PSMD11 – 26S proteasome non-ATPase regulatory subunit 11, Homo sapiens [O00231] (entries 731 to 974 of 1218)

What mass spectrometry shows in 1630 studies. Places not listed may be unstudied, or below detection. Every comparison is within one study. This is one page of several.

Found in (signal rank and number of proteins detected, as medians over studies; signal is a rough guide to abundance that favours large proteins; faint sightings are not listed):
- gingival crevicular fluid (Homo sapiens with microbial community)	#700 of 2500 (1 study)
- K029A cells	#1200 of 6600 (1 study)
- RERF-LC-KJ cells	#810 of 3300 (1 study)
- hCMEC/D3 cells	#1100 of 5500 (2 studies, 650 to 1500)
- SGBS preadipocytes	#730 of 2600 (1 study)
- breast	#730 of 2600 (5 studies, 270 to 970)
- nasal epithelium ALI culture (Homo sapiens with Severe acute respiratory syndrome coronavirus 2)	#940 of 4300 (1 study)
- visceral adipose tissue	#700 of 2400 (2 studies, 620 to 780)
- pancreatic ductal adenocarcinoma cells	#550 of 1400 (1 study)
- adipose-derived stem cells	#800 of 3100 (1 study)
- nasal epithelium ALI culture	#950 of 4300 (1 study)
- chronic lymphocytic leukemia cells	#900 of 3800 (3 studies, 410 to 910)
- high-grade glioma	#850 of 3500 (2 studies, 470 to 1200)
- meningioma	#680 of 2100 (1 study)
- HFF cells infected with parasites (Toxoplasma gondii with Homo sapiens)	#920 of 4000 (1 study)
- skeletal muscle	#680 of 2100 (17 studies, middle half 590 to 820)
- OV231 cells	#1200 of 7200 (1 study)
- iPSC-derived skeletal muscle cells	#500 of 1200 (1 study)
- MCF7-TR cells	#530 of 1300 (1 study)
- subcutaneous adipose tissue	#830 of 3100 (4 studies, 490 to 1000)
- entorhinal cortex	#1000 of 4800 (1 study)
- cerebral cortex	#1100 of 5500 (5 studies, 860 to 3800)
- fibroblastic foci	#670 of 2000 (2 studies, 490 to 850)
- endometrial organoids	#490 of 1100 (1 study)
- blood platelets	#770 of 2600 (4 studies, 560 to 1100)
- melanoma tumor	#790 of 2700 (1 study)
- ileum	#900 of 3500 (1 study)
- HGEK-16 gingival keratinocytes (Homo sapiens with Aggregatibacter aphrophilus)	#880 of 3300 (1 study)
- seminal plasma	#420 of 780 (1 study)
- dermis	#760 of 2500 (2 studies, 670 to 860)
- sonicate fluid	#800 of 2700 (1 study)
- HGEK-16 gingival keratinocytes	#860 of 3100 (1 study)
- amniotic fluid cells	#810 of 2700 (1 study)
- NUGC-4 cells	#750 of 2300 (1 study)
- nasal secretions	#590 of 1400 (1 study)
- epithelium overlying fibroblastic foci	#790 of 2500 (1 study)
- proximal tubular epithelial cells	#1300 of 6400 (1 study)
- ocular surface	#630 of 1600 (1 study)
- esophagus	#830 of 2800 (6 studies, 410 to 1400)
- soleus muscle	#1100 of 4700 (2 studies, 760 to 1400)
- small airway	#820 of 2600 (1 study)
- HCA2 fibroblasts	#700 of 2000 (1 study)
- CaOV3 cells	#1100 of 5000 (1 study)
- Huh7 cells (Homo sapiens with Poliovirus)	#680 of 1800 (1 study)
- skin mast cells	#870 of 2900 (1 study)
- HCT-15 cells	#1200 of 5900 (2 studies, 460 to 2000)
- NBL-S cells	#1000 of 3900 (1 study)
- testicular peritubular cells	#820 of 2600 (2 studies, 630 to 1000)
- kidney cortex	#1100 of 4600 (2 studies, 860 to 1400)
- adipose tissue mast cells	#890 of 3000 (1 study)
- cultured adipocytes	#1300 of 6000 (1 study)
- tumor interstitial fluid	#780 of 2200 (1 study)
- breast lobules	#500 of 900 (1 study)
- prostate	#840 of 2500 (3 studies, 430 to 1200)
- 3D bone model	#960 of 3300 (1 study)
- NCM460 cells	#610 of 1300 (1 study)
- HGEK-16 gingival keratinocytes (Homo sapiens with Aggregatibacter actinomycetemcomitans)	#960 of 3300 (1 study)
- white matter	#850 of 2600 (5 studies, 580 to 1100)
- tear fluid	#880 of 2700 (6 studies, 390 to 1100)
- colorectal adenoma	#1200 of 5200 (2 studies, 1000 to 1400)
- chorionic villi	#570 of 1100 (2 studies, 470 to 680)
- CD8+ T cell clones	#910 of 2800 (1 study)
- Huh7 cells (Homo sapiens with Zika virus)	#730 of 1800 (1 study)
- ascending colon	#820 of 2300 (1 study)
- middle temporal gyrus	#980 of 3200 (1 study)
- arterial media	#440 of 670 (1 study)
- thoracic aorta	#1400 of 6800 (1 study)
- RT-112 cells	#870 of 2600 (2 studies, 400 to 1300)
- glomeruli	#1100 of 3800 (2 studies, 940 to 1200)
- decidua	#750 of 1900 (1 study)
- diffuse intrinsic pontine glioma cells	#890 of 2600 (1 study)
- frontal lobe	#950 of 3000 (1 study)
- circulating osteoprogenitor cells	#930 of 2900 (1 study)
- type 2 skeletal muscle fibers	#760 of 1900 (1 study)
- umbilical cord blood	#820 of 2200 (1 study)
- muscle-tendon tissue	#960 of 3000 (1 study)
- duodenum	#650 of 1300 (2 studies, 540 to 750)
- OVSAHO cells	#1300 of 5000 (1 study)
- oral squamous cell carcinoma tissue	#740 of 1700 (1 study)
- AML blasts	#1400 of 5800 (2 studies, 860 to 1900)
- metastatic tumor	#820 of 2100 (1 study)
- amygdala	#750 of 1700 (1 study)
- sensorimotor cortex	#1000 of 3200 (1 study)
- kidney	#1000 of 3200 (7 studies, 570 to 1100)
- bile duct	#1200 of 4600 (1 study)
- tonsil	#1100 of 3600 (2 studies)
- skeletal muscle fibers	#860 of 2200 (7 studies, 520 to 1000)
- bronchoalveolar lavage fluid	#1100 of 3200 (2 studies, 690 to 1400)
- cytotrophoblast progenitor cells	#1000 of 2900 (1 study)
- urinary bladder	#1300 of 4600 (1 study)
- jejunal enterocytes	#1500 of 6200 (1 study)
- Mast97 cells	#1800 of 8700 (1 study)
- cerebellar cortex	#750 of 1500 (1 study)
- left ventricle myocardium	#1000 of 2700 (2 studies, 680 to 1400)
- ovary	#1200 of 3600 (2 studies, 1100 to 1200)
- MAST109 cells	#1800 of 8700 (1 study)
- anus	#990 of 2600 (1 study)
- lens	#620 of 980 (1 study)
- lymph node	#880 of 2000 (1 study)
- glomerulus	#850 of 1900 (3 studies, 720 to 990)
- lung airway cells	#760 of 1500 (1 study)
- IMR-32 cells	#1100 of 3200 (1 study)
- olfactory bulb	#1100 of 3000 (2 studies, 820 to 1400)
- temporal artery	#1300 of 4200 (1 study)
- menstrual blood-derived mesenchymal stem cells	#720 of 1300 (1 study)
- right atrial appendage	#1300 of 3900 (1 study)
- thrombus	#990 of 2300 (1 study)
- frontal cortex	#1300 of 3900 (4 studies, 1000 to 1600)
- type 1 skeletal muscle fibers	#900 of 1900 (1 study)
- intermediate monocytes	#1300 of 4100 (1 study)
- carotid artery	#960 of 2200 (1 study)
- meninges	#1100 of 2800 (2 studies, 700 to 1500)
- jejunal mucosa	#1700 of 6400 (1 study)
- sputum	#990 of 2200 (2 studies, 920 to 1100)
- placenta	#840 of 1600 (3 studies, 640 to 1000)
- left atrial appendage	#980 of 2200 (1 study)
- Huh7 cells (Homo sapiens with Dengue virus)	#900 of 1800 (1 study)
- KCNR cells	#2000 of 8700 (1 study)
- amnion	#970 of 2100 (1 study)
- myocardium	#1100 of 2800 (1 study)
- temporal lobe	#1300 of 3800 (1 study)
- sural nerve	#650 of 920 (1 study)
- heart	#1100 of 2800 (5 studies, 570 to 1300)
- bile	#960 of 2000 (2 studies, 940 to 980)
- occipital cortex	#1300 of 3800 (1 study)
- surgical drain fluid	#900 of 1700 (1 study)
- occipital artery	#1400 of 4200 (1 study)
- colon submucosa/wall	#1200 of 3000 (1 study)
- alveoli	#820 of 1400 (1 study)
- KURAMOCHI cells	#1600 of 5100 (1 study)
- PEO1 cells	#1800 of 6300 (1 study)
- substantia nigra	#1600 of 5000 (2 studies, 1100 to 2100)
- saliva	#810 of 1200 (1 study)
- gingiva	#890 of 1400 (1 study)
- bone marrow	#1500 of 3800 (2 studies, 1200 to 1700)
- QH cells	#1400 of 3500 (1 study)
- kidney tubules	#1700 of 5000 (1 study)
- parietal cortex	#1500 of 3700 (1 study)
- proximal colon	#960 of 1600 (1 study)
- drain fluid	#950 of 1500 (1 study)
- distal colon	#990 of 1600 (1 study)
- medulla oblongata	#1400 of 2900 (1 study)
- femoral artery	#1500 of 3600 (1 study)
- cerebellum	#1600 of 3700 (5 studies, 1300 to 1800)
- brainstem	#1600 of 4000 (1 study)
- olfactory mucosa	#1500 of 3300 (1 study)
- infected red blood cells (Plasmodium falciparum with Homo sapiens)	#1100 of 1900 (1 study)
- exocrine pancreas parenchyma	#1300 of 2500 (1 study)
- thyroid	#1200 of 2000 (2 studies, 990 to 1400)
- B cells	#1400 of 2900 (3 studies, 930 to 1900)
- NCH82 cells	#1500 of 2600 (1 study)
- 1411H cells	#1300 of 2100 (1 study)
- appendix	#1300 of 2000 (1 study)
- urine	#1400 of 2300 (1 study)
- aortic valve	#1900 of 3800 (1 study)
- trigeminal ganglion	#1600 of 2300 (1 study)
- spleen	#1900 of 3200 (1 study)
- uterine fluid	#1600 of 2400 (1 study)
- metastatic pancreatic ductal adenocarcinoma tumor	#2900 of 7000 (1 study)
- motor cortex	#1900 of 3000 (1 study)

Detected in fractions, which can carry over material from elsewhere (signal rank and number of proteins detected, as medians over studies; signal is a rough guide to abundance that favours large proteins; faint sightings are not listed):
- retina, lysis buffer extract	#26 of 4400 (1 study)
- LNCaP cells, extracellular vesicles	#120 of 3800 (1 study)
- MIA PaCa-2 cells, membranes	#97 of 2300 (1 study)
- HT-1197 cells, amyloid fraction	#98 of 1500 (1 study)
- Expi293F cells, extracellular vesicles	#140 of 2900 (1 study)
- MT-2 cells, culture medium (Homo sapiens with human T-lymphotropic virus 1)	#75 of 830 (1 study)
- HEK293 cells, cytosol	#130 of 2200 (2 studies, 56 to 200)
- RT4 cells, amyloid fraction	#110 of 1300 (1 study)
- IMR-90 cells, soluble fraction	#280 of 7100 (1 study)
- KE-37 cells, centrosomes	#190 of 3000 (1 study)
- HIPEC cells, extracellular vesicles (Homo sapiens with Human betaherpesvirus 5)	#180 of 2300 (1 study)
- breast fibroblasts, extracellular vesicles	#130 of 1100 (1 study)
- THP-1 macrophages, culture medium	#140 of 1200 (1 study)
- MEG-01 cells, secretome	#190 of 2300 (1 study)
- dental pulp stem cells, culture medium	#190 of 2300 (1 study)
- SW480 cells, extracellular vesicles	#180 of 2000 (1 study)
- K562 cells, NP-40-soluble fraction	#300 of 5400 (1 study)
- fibroblasts, cytosol	#320 of 6100 (1 study)
- red blood cells, membranes	#110 of 770 (2 studies, 110 to 120)
- HEK293T cells, microsomes	#330 of 6400 (1 study)
- HEK293F cells, cytoplasm	#320 of 5700 (1 study)
- HEK293 cells, soluble fraction	#280 of 4300 (1 study)
- HEK293F cells, cytosol	#240 of 2900 (1 study)
- iPSC-derived cortical neurons, insoluble fraction	#250 of 3200 (1 study)
- fibroblasts, cytosol (Homo sapiens with Murine respirovirus)	#340 of 5900 (1 study)
- K562 cells, extracellular vesicles	#190 of 1700 (2 studies, 160 to 220)
- neutrophils, cytosol	#180 of 1500 (1 study)
- K562 cells, lysosomal insoluble fraction	#280 of 3600 (1 study)
- BLaER1 cells, chromatin	#320 of 4800 (1 study)
- HCT116 cells, nucleus	#280 of 3500 (3 studies, 180 to 1300)
- spinal cord, synaptoneurosomes	#360 of 5500 (1 study)
- BEAS-2B cells, cytoplasm	#300 of 3800 (1 study)
- HIPEC cells, extracellular vesicles	#230 of 2200 (1 study)
- LAPC-4 cells, extracellular vesicles	#360 of 5600 (1 study)
- MDA-MB-231 cells, sheddome supernatant	#220 of 2100 (1 study)
- HCT116 cells, extracellular vesicles	#210 of 1800 (1 study)
- fetal cortex cerebroids, soluble ECM fraction	#260 of 2800 (1 study)
- foreskin fibroblasts, nucleus	#330 of 4500 (1 study)
- MDA-MB-231 cells, cytosol	#330 of 4200 (1 study)
- melanoma cells, 40S ribosomal subunits	#110 of 460 (1 study)
- HCT116 cells, cytoplasm	#280 of 3000 (2 studies, 230 to 320)
- iPSC-derived motor neurons, synaptosomes	#300 of 3300 (1 study)
- HEK293T cells, extracellular vesicles	#240 of 2100 (3 studies, 230 to 1000)
- LoVo cells, extracellular vesicles	#240 of 2000 (1 study)
- C-33 A cells, cytoplasm	#260 of 2300 (1 study)
- primary NK cells, extracellular vesicles	#230 of 1700 (1 study)
- H1650 cells, culture medium	#150 of 730 (1 study)
- breast adipose tissue, extracellular vesicles	#270 of 2300 (1 study)
- MDA-MB-231 cells, nucleus	#400 of 4600 (1 study)
- HEK293T cells, FUS droplets	#300 of 2400 (1 study)
- DiFi cells, extracellular nanoparticles	#220 of 1300 (1 study)
- MIHA cells, extracellular vesicles	#260 of 1800 (1 study)
- IMR-90 cells, insoluble fraction	#520 of 7300 (1 study)
- stem cells from human exfoliated deciduous teeth, culture medium	#280 of 2100 (1 study)
- COLO 205 cells, extracellular vesicles	#290 of 2100 (1 study)
- engineered vascular tissue, ECM-enriched extract (guanidine)	#570 of 7800 (1 study)
- HUVEC, culture medium	#360 of 3100 (1 study)
- endometrial tumor, extracellular vesicles	#200 of 900 (1 study)
- iPSC-derived cardiac fibroblast matrix, decellularized extracellular matrix	#490 of 5700 (1 study)
- PC-3 cells, extracellular vesicles	#400 of 3600 (1 study)
- kidney organoids, cellular fraction	#430 of 4100 (1 study)
- MCF7 cells, cytosol	#190 of 810 (1 study)
- brain microvascular endothelial cells, extracellular vesicles (Homo sapiens with Escherichia coli)	#240 of 1200 (1 study)
- SK-OV-3 cells, extracellular vesicles	#240 of 1200 (1 study)
- HT-29 cells, extracellular vesicles	#340 of 2300 (1 study)
- MHCC97L cells, extracellular vesicles	#270 of 1500 (1 study)
- RPMI 8226 cells, cell surface	#300 of 1700 (1 study)
- kidney organoids, extracellular matrix	#420 of 3500 (1 study)
- pancreatic cancer cell lines, culture medium	#460 of 4100 (1 study)
- fibroblasts, nucleus	#580 of 6600 (1 study)
- U2OS cells, nucleus	#400 of 3100 (1 study)
- fetal cortex cerebroids, cellular CHAPS-soluble fraction	#380 of 2700 (1 study)
- brain microvascular endothelial cells, extracellular vesicles	#340 of 2200 (2 studies, 260 to 430)
- LS1034 cells, culture medium	#550 of 5700 (1 study)
- fibroblasts, nucleus (Homo sapiens with Murine respirovirus)	#600 of 6600 (1 study)
- vascular smooth muscle cells, extracellular vesicles	#350 of 2300 (2 studies, 190 to 520)
- PANC-1 cells, extracellular vesicles	#370 of 2500 (1 study)
- U937 cells, culture medium	#340 of 2100 (1 study)
- MM.1S cells, cell surface	#400 of 2900 (1 study)
- bone marrow mesenchymal stromal cells, culture medium	#330 of 1900 (1 study)
- KG-1a cells, SMA-resistant membranes	#390 of 2700 (1 study)
- virions (Zaire ebolavirus with Homo sapiens)	#450 of 3300 (1 study)
- MDA-MB-468 cells, culture medium	#390 of 2400 (1 study)
- engineered vascular tissue, soluble extract	#710 of 8100 (1 study)